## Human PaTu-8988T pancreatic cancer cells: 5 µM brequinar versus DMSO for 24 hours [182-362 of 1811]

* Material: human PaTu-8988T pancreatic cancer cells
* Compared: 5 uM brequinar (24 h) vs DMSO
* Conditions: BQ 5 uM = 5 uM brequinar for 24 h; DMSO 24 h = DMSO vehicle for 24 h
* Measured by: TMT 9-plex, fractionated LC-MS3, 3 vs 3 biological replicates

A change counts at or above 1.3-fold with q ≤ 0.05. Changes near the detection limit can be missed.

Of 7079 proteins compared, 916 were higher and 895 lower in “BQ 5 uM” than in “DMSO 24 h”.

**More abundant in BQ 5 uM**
Methyl-CpG-binding domain protein 4 (MBD4) [O95243]: 1.8x, 3/3 agree; High mobility group nucleosome-binding domain-containing protein 5 (HMGN5) [P82970]: 1.8x, 3/3 agree; Gamma-interferon-inducible lysosomal thiol reductase (IFI30) [P13284]: 1.8x, 3/3 agree; Zinc finger protein 768 (ZNF768) [Q9H5H4]: 1.8x, 3/3 agree; Transmembrane protein with metallophosphoesterase domain (TMPPE) [Q6ZT21]: 1.8x, 3/3 agree; Lathosterol oxidase (SC5D) [O75845]: 1.8x, 3/3 agree; StAR-related lipid transfer protein 4 (STARD4) [Q96DR4]: 1.8x, 3/3 agree; Galactosylgalactosylxylosylprotein 3-beta-glucuronosyltransferase 3 (B3GAT3) [O94766]: 1.8x, 3/3 agree; Tropomyosin alpha-4 chain (TPM4) [P67936]: 1.8x, 3/3 agree; Low-density lipoprotein receptor-related protein 4 (LRP4) [O75096]: 1.8x, 3/3 agree; Epoxide hydrolase 1 (EPHX1) [P07099]: 1.8x, 3/3 agree.
P2X purinoceptor 4 (P2RX4) [Q99571]: 1.8x, 3/3 agree; [Pyruvate dehydrogenase (acetyl-transferring)] kinase isozyme 2, mitochondrial (PDK2) [Q15119]: 1.8x, 3/3 agree; Cytokine-like nuclear factor N-PAC (GLYR1) [Q49A26]: 1.8x, 3/3 agree; 3'-5' exoribonuclease HELZ2 (HELZ2) [Q9BYK8]: 1.8x, 3/3 agree; Tricarboxylate transport protein, mitochondrial (SLC25A1) [P53007]: 1.8x, 3/3 agree; Mitochondrial dynamics protein MID49 (MIEF2) [Q96C03]: 1.8x, 3/3 agree; Lactadherin (MFGE8) [Q08431]: 1.8x, 3/3 agree; DNA polymerase subunit gamma-1 (POLG) [P54098]: 1.8x, 3/3 agree; Chloride channel protein 2 (CLCN2) [P51788]: 1.8x, 3/3 agree; Gamma-glutamyl hydrolase (GGH) [Q92820]: 1.8x, 3/3 agree; Methylsterol monooxygenase 1 (MSMO1) [Q15800]: 1.8x, 3/3 agree.
Spermatogenesis-associated protein 20 (SPATA20) [Q8TB22]: 1.8x, 3/3 agree; Caveolae-associated protein 3 (CAVIN3) [Q969G5]: 1.7x, 3/3 agree; Catalase (CAT) [P04040]: 1.7x, 3/3 agree; Choline transporter-like protein 2 (SLC44A2) [Q8IWA5]: 1.7x, 3/3 agree; Spindlin interactor and repressor of chromatin-binding protein (SPINDOC) [Q9BUA3]: 1.7x, 3/3 agree; Isopentenyl-diphosphate Delta-isomerase 1 (IDI1) [Q13907]: 1.7x, 3/3 agree; Cyclin-T2 (CCNT2) [O60583]: 1.7x, 3/3 agree; DNA-directed RNA polymerase II subunit RPB1 (POLR2A) [P24928]: 1.7x, 3/3 agree; Transcription factor JunD (JUND) [P17535]: 1.7x, 3/3 agree; Bis(monoacylglycero)phosphate synthase CLN5 (CLN5) [O75503]: 1.7x, 3/3 agree; 6-phosphofructo-2-kinase/fructose-2,6-bisphosphatase 4 (PFKFB4) [Q16877]: 1.7x, 3/3 agree.
Lethal(2) giant larvae protein homolog 1 (LLGL1) [Q15334]: 1.7x, 3/3 agree; Synaptogyrin-3 (SYNGR3) [O43761]: 1.7x, 3/3 agree; Cathepsin F (CTSF) [Q9UBX1]: 1.7x, 3/3 agree; Delta(24)-sterol reductase (DHCR24) [Q15392]: 1.7x, 3/3 agree; EF-hand calcium-binding domain-containing protein 14 (EFCAB14) [O75071]: 1.7x, 3/3 agree; FERM domain-containing protein 8 (FRMD8) [Q9BZ67]: 1.7x, 3/3 agree; Inactive hydroxysteroid dehydrogenase-like protein 1 (HSDL1) [Q3SXM5]: 1.7x, 3/3 agree; V-type proton ATPase 116 kDa subunit a 3 (TCIRG1) [Q13488]: 1.7x, 3/3 agree; Sodium-dependent phosphate transporter 1 (SLC20A1) [Q8WUM9]: 1.7x, 3/3 agree; Zinc finger protein 445 (ZNF445) [P59923]: 1.7x, 3/3 agree; Cysteine and glycine-rich protein 2 (CSRP2) [Q16527]: 1.7x, 3/3 agree.
Immunoglobulin superfamily member 8 (IGSF8) [Q969P0]: 1.7x, 3/3 agree; Ferritin light chain (FTL) [P02792]: 1.7x, 3/3 agree; Zinc finger protein with KRAB and SCAN domains 1 (ZKSCAN1) [P17029]: 1.7x, 3/3 agree; Zinc finger protein 512 (ZNF512) [Q96ME7]: 1.7x, 3/3 agree; Reticulocalbin-2 (RCN2) [Q14257]: 1.7x, 3/3 agree; Etoposide-induced protein 2.4 homolog (EI24) [O14681]: 1.7x, 3/3 agree; E3 ubiquitin-protein ligase UHRF2 (UHRF2) [Q96PU4]: 1.7x, 3/3 agree; Cyclin-dependent kinase 9 (CDK9) [P50750]: 1.7x, 3/3 agree; Intermediate filament family orphan 2 (IFFO2) [Q5TF58]: 1.7x, 3/3 agree; S100P-binding protein (S100PBP) [Q96BU1]: 1.7x, 3/3 agree; Cytochrome c oxidase subunit 2 (MT-CO2) [P00403]: 1.7x, 3/3 agree.
Isochorismatase domain-containing protein 2 (ISOC2) [Q96AB3]: 1.7x, 3/3 agree; 3-hydroxy-3-methylglutaryl-coenzyme A reductase (HMGCR) [P04035]: 1.7x, 3/3 agree; Store-operated calcium entry-associated regulatory factor (SARAF) [Q96BY9]: 1.7x, 3/3 agree; Non-histone chromosomal protein HMG-17 (HMGN2) [P05204]: 1.7x, 3/3 agree; 7-dehydrocholesterol reductase (DHCR7) [Q9UBM7]: 1.7x, 3/3 agree; Calumenin (CALU) [O43852]: 1.7x, 3/3 agree; Coiled-coil domain-containing protein 92 (CCDC92) [Q53HC0]: 1.7x, 3/3 agree; Microprocessor complex subunit DGCR8 (DGCR8) [Q8WYQ5]: 1.7x, 3/3 agree; RNA polymerase I-specific transcription initiation factor RRN3 (RRN3) [Q9NYV6]: 1.7x, 3/3 agree; Cyclin-D1-binding protein 1 (CCNDBP1) [O95273]: 1.7x, 3/3 agree; Ornithine aminotransferase, mitochondrial (OAT) [P04181]: 1.7x, 3/3 agree.
DNA dC->dU-editing enzyme APOBEC-3B (APOBEC3B) [Q9UH17]: 1.7x, 3/3 agree; Period circadian protein homolog 1 (PER1) [O15534]: 1.7x, 3/3 agree; E3 ubiquitin-protein ligase MIB2 (MIB2) [Q96AX9]: 1.7x, 3/3 agree; CDGSH iron-sulfur domain-containing protein 1 (CISD1) [Q9NZ45]: 1.7x, 3/3 agree; Atypical kinase COQ8A, mitochondrial (COQ8A) [Q8NI60]: 1.7x, 3/3 agree; Ferritin heavy chain (FTH1) [P02794]: 1.7x, 3/3 agree; HLA class I histocompatibility antigen, C alpha chain (HLA-C) [P10321]: 1.7x, 3/3 agree; Legumain (LGMN) [Q99538]: 1.7x, 3/3 agree; ATPase inhibitor, mitochondrial (ATP5IF1) [Q9UII2]: 1.7x, 3/3 agree; Coordinator of PRMT5 and differentiation stimulator (COPRS) [Q9NQ92]: 1.7x, 3/3 agree; Squalene synthase (FDFT1) [P37268]: 1.7x, 3/3 agree.
Glypican-1 (GPC1) [P35052]: 1.7x, 3/3 agree; Protein phosphatase inhibitor 2 (PPP1R2) [P41236]: 1.7x, 3/3 agree; Peroxisomal acyl-coenzyme A oxidase 1 (ACOX1) [Q15067]: 1.7x, 3/3 agree; Acyl-coenzyme A thioesterase 2, mitochondrial (ACOT2) [P49753]: 1.7x, 3/3 agree; Lipase maturation factor 2 (LMF2) [Q9BU23]: 1.7x, 3/3 agree; Glycine cleavage system H protein, mitochondrial (GCSH) [P23434]: 1.7x, 3/3 agree; Mitochondrial intermembrane space import and assembly protein 40 (CHCHD4) [Q8N4Q1]: 1.7x, 3/3 agree; DnaJ homolog subfamily B member 5 (DNAJB5) [O75953]: 1.7x, 3/3 agree; ATP synthase peripheral stalk subunit F6, mitochondrial (ATP5PF) [P18859]: 1.7x, 3/3 agree; Lysosomal alpha-glucosidase (GAA) [P10253]: 1.7x, 3/3 agree; Short-chain specific acyl-CoA dehydrogenase, mitochondrial (ACADS) [P16219]: 1.6x, 3/3 agree.
Sigma non-opioid intracellular receptor 1 (SIGMAR1) [Q99720]: 1.6x, 3/3 agree; Intercellular adhesion molecule 1 (ICAM1) [P05362]: 1.6x, 3/3 agree; Kelch-like protein 21 (KLHL21) [Q9UJP4]: 1.6x, 3/3 agree.

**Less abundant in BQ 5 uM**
Ethanolamine kinase 1 (ETNK1) [Q9HBU6]: 2.1x, 3/3 agree; Serine/threonine-protein kinase RIO3 (RIOK3) [O14730]: 2.1x, 3/3 agree; Ribosomal RNA-processing protein 7 homolog A (RRP7A) [Q9Y3A4]: 2.1x, 3/3 agree; DNA polymerase theta (POLQ) [O75417]: 2.1x, 3/3 agree; Forkhead box protein O3 (FOXO3) [O43524]: 2.1x, 3/3 agree; C-Maf-inducing protein (CMIP) [Q8IY22]: 2.1x, 3/3 agree; Next to BRCA1 gene 1 protein (NBR1) [Q14596]: 2.1x, 3/3 agree; WD repeat-containing protein 74 (WDR74) [Q6RFH5]: 2.1x, 3/3 agree; RING finger protein 37 (UBOX5) [O94941]: 2.1x, 3/3 agree; Histone-lysine N-methyltransferase, H3 lysine-36 specific (NSD1) [Q96L73]: 2.1x, 3/3 agree; Pumilio homolog 3 (PUM3) [Q15397]: 2.1x, 3/3 agree; Zinc finger protein 114 (ZNF114) [Q8NC26]: 2.1x, 3/3 agree; Nucleolar protein 14 (NOP14) [P78316]: 2.1x, 3/3 agree; Plasminogen activator inhibitor 1 (SERPINE1) [P05121]: 2.1x, 3/3 agree; Progesterone-induced-blocking factor 1 (PIBF1) [Q8WXW3]: 2.1x, 3/3 agree; Rho GTPase-activating protein 19 (ARHGAP19) [Q14CB8]: 2x, 3/3 agree; Ubiquitin-associated protein 1 (UBAP1) [Q9NZ09]: 2x, 3/3 agree; Protein kintoun (DNAAF2) [Q9NVR5]: 2x, 3/3 agree.
Centrosomal protein kizuna (KIZ) [Q2M2Z5]: 2x, 3/3 agree; RNA 3'-terminal phosphate cyclase-like protein (RCL1) [Q9Y2P8]: 2x, 3/3 agree; Protein TALPID3 (KIAA0586) [Q9BVV6]: 2x, 3/3 agree; Centrin-3 (CETN3) [O15182]: 2x, 3/3 agree; Protein ECT2 (ECT2) [Q9H8V3]: 2x, 3/3 agree; Protein FAM222B (FAM222B) [Q8WU58]: 2x, 3/3 agree; Breast cancer anti-estrogen resistance protein 3 (BCAR3) [O75815]: 2x, 3/3 agree; Periodic tryptophan protein 1 homolog (PWP1) [Q13610]: 2x, 3/3 agree; Terminal uridylyltransferase 7 (TUT7) [Q5VYS8]: 2x, 3/3 agree; F-box/WD repeat-containing protein 11 (FBXW11) [Q9UKB1]: 2x, 3/3 agree; Ubiquitin carboxyl-terminal hydrolase 1 (USP1) [O94782]: 2x, 3/3 agree; Protein SHQ1 homolog (SHQ1) [Q6PI26]: 2x, 3/3 agree; DNA annealing helicase and endonuclease ZRANB3 (ZRANB3) [Q5FWF4]: 2x, 3/3 agree; DNA helicase MCM8 (MCM8) [Q9UJA3]: 1.9x, 3/3 agree; Kinesin-like protein KIF18B (KIF18B) [Q86Y91]: 1.9x, 3/3 agree; E3 ubiquitin-protein ligase RNF187 (RNF187) [Q5TA31]: 1.9x, 3/3 agree; E3 ubiquitin-protein ligase MARCHF7 (MARCHF7) [Q9H992]: 1.9x, 3/3 agree; Probable ATP-dependent RNA helicase DHX37 (DHX37) [Q8IY37]: 1.9x, 3/3 agree.
Dimethyladenosine transferase (DIMT1) [Q9UNQ2]: 1.9x, 3/3 agree; UAP56-interacting factor (FYTTD1) [Q96QD9]: 1.9x, 3/3 agree; KH domain-containing RNA-binding protein QKI (QKI) [Q96PU8]: 1.9x, 3/3 agree; Ubiquitin carboxyl-terminal hydrolase 36 (USP36) [Q9P275]: 1.9x, 3/3 agree; Histone lysine demethylase PHF8 (PHF8) [Q9UPP1]: 1.9x, 3/3 agree; MAPK regulated corepressor interacting protein 2 (MCRIP2) [Q9BUT9]: 1.9x, 3/3 agree; dTDP-D-glucose 4,6-dehydratase (TGDS) [O95455]: 1.9x, 3/3 agree; IQ calmodulin-binding motif-containing protein 1 (IQCB1) [Q15051]: 1.9x, 3/3 agree; Inhibitor of growth protein 2 (ING2) [Q9H160]: 1.9x, 3/3 agree; E3 ubiquitin-protein ligase HECTD1 (HECTD1) [Q9ULT8]: 1.9x, 3/3 agree; U3 small nucleolar RNA-associated protein NOL7 (NOL7) [Q9UMY1]: 1.9x, 3/3 agree; Myb-binding protein 1A (MYBBP1A) [Q9BQG0]: 1.9x, 3/3 agree; YTH domain-containing family protein 2 (YTHDF2) [Q9Y5A9]: 1.9x, 3/3 agree; Ras GTPase-activating protein nGAP (RASAL2) [Q9UJF2]: 1.9x, 3/3 agree; DNA repair and recombination protein RAD54B (RAD54B) [Q9Y620]: 1.9x, 3/3 agree; Protein fantom (RPGRIP1L) [Q68CZ1]: 1.9x, 3/3 agree; 40S small subunit processome assembly factor 1 (FSAF1) [Q8NDD1]: 1.9x, 3/3 agree; ESF1 homolog (ESF1) [Q9H501]: 1.9x, 3/3 agree.
Probable ATP-dependent RNA helicase DDX10 (DDX10) [Q13206]: 1.9x, 3/3 agree; Cdc42 effector protein 2 (CDC42EP2) [O14613]: 1.9x, 3/3 agree; AP-5 complex subunit zeta-1 (AP5Z1) [O43299]: 1.9x, 3/3 agree; Protein mono-ADP-ribosyltransferase PARP4 (PARP4) [Q9UKK3]: 1.9x, 3/3 agree; Nucleolar GTP-binding protein 2 (GNL2) [Q13823]: 1.9x, 3/3 agree; Spindle assembly abnormal protein 6 homolog (SASS6) [Q6UVJ0]: 1.9x, 3/3 agree; Zinc finger protein 724 (ZNF724) [A8MTY0]: 1.9x, 3/3 agree; FERM domain-containing protein 6 (FRMD6) [Q96NE9]: 1.9x, 3/3 agree; Genetic suppressor element 1 (GSE1) [Q14687]: 1.9x, 3/3 agree; Serine/threonine-protein kinase RIO1 (RIOK1) [Q9BRS2]: 1.8x, 3/3 agree; RRP15-like protein (RRP15) [Q9Y3B9]: 1.8x, 3/3 agree; Zinc finger CCCH domain-containing protein 14 (ZC3H14) [Q6PJT7]: 1.8x, 3/3 agree; Ribosome biogenesis regulatory protein homolog (RRS1) [Q15050]: 1.8x, 3/3 agree; Serine/threonine-protein phosphatase 6 regulatory ankyrin repeat subunit C (ANKRD52) [Q8NB46]: 1.8x, 3/3 agree; Natural cytotoxicity triggering receptor 3 ligand 1 (NCR3LG1) [Q68D85]: 1.8x, 3/3 agree; CAP-Gly domain-containing linker protein 4 (CLIP4) [Q8N3C7]: 1.8x, 3/3 agree; Nuclear receptor coactivator 3 (NCOA3) [Q9Y6Q9]: 1.8x, 3/3 agree; E3 ubiquitin-protein ligase TRIM37 (TRIM37) [O94972]: 1.8x, 3/3 agree.
CASP8-associated protein 2 (CASP8AP2) [Q9UKL3]: 1.8x, 3/3 agree; Protein CMSS1 (CMSS1) [Q9BQ75]: 1.8x, 3/3 agree; Nuclear factor interleukin-3-regulated protein (NFIL3) [Q16649]: 1.8x, 3/3 agree; Coiled-coil domain-containing protein 138 (CCDC138) [Q96M89]: 1.8x, 3/3 agree; ATP-dependent DNA helicase DDX31 (DDX31) [Q9H8H2]: 1.8x, 3/3 agree; Serologically defined colon cancer antigen 8 (SDCCAG8) [Q86SQ7]: 1.8x, 3/3 agree; Protein Churchill (CHURC1) [Q8WUH1]: 1.8x, 3/3 agree; M-phase inducer phosphatase 2 (CDC25B) [P30305]: 1.8x, 3/3 agree; AP-5 complex subunit sigma-1 (AP5S1) [Q9NUS5]: 1.8x, 3/3 agree; UDP-N-acetylglucosamine--peptide N-acetylglucosaminyltransferase 110 kDa subunit (OGT) [O15294]: 1.8x, 3/3 agree; Trimethylguanosine synthase (TGS1) [Q96RS0]: 1.8x, 3/3 agree; Protein LTO1 homolog (LTO1) [Q8WV07]: 1.8x, 3/3 agree; Serine/threonine-protein phosphatase 1 regulatory subunit 10 (PPP1R10) [Q96QC0]: 1.8x, 3/3 agree; Coiled-coil domain-containing protein 14 (CCDC14) [Q49A88]: 1.8x, 3/3 agree; Centrosomal protein CEP57L1 (CEP57L1) [Q8IYX8]: 1.8x, 3/3 agree; Putative elongation factor 1-alpha-like 3 (EEF1A1P5) [Q5VTE0]: 1.8x, 3/3 agree; PHD finger protein 11 (PHF11) [Q9UIL8]: 1.8x, 3/3 agree; Cationic amino acid transporter 2 (SLC7A2) [P52569]: 1.8x, 3/3 agree.